SWIB complex BAF60b domain-containing protein (At4g22360), Arabidopsis thaliana

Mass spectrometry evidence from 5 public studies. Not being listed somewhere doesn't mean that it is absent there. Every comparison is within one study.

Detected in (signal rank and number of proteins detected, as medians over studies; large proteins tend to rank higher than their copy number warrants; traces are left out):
seed; rank 3500 of 7800 (1 study)

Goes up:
Cvi-0 vs Col-0, imbibed seeds, monosomal fraction, in seeds of Arabidopsis thaliana accession Cvi-0 vs seeds of Arabidopsis thaliana accession Col-0: 3.9x (n=3)
Cvi-0 vs Col-0, imbibed seeds, polysomal fraction, in seeds of Arabidopsis thaliana accession Cvi-0 vs seeds of Arabidopsis thaliana accession Col-0: 4.5x (n=3)

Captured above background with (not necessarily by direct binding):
GBPL3-TurboID-3HA pull-down vs wild-type control pull-down, in streptavidin pull-downs from biotin-treated 7-day-old Arabidopsis thaliana seedlings: quantified only in GBPL3 bait (n=2)
ACINUSΔRSB-TurboID vs TurboID-YFP control, in streptavidin pull-downs from 10-day-old Arabidopsis thaliana seedlings: 4.7x (n=3)
histone H2B-TurboID pull-down vs nuclear TurboID-YFP control, in biotin-labelled streptavidin pull-downs from transgenic Arabidopsis thaliana seedlings expressing nuclear TurboID-YFP: 5.4x (n=3)